RIOX2 (Bifunctional lysine-specific demethylase and histidyl-hydroxylase) in Sus scrofa

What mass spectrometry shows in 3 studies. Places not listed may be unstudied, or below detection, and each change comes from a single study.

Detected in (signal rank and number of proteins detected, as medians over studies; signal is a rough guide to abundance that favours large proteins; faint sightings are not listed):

  pancreas: #2200 of 6000 (1 study)
  lung: #4000 of 6100 (1 study)
  anterior pituitary cells: #4400 of 6400 (1 study)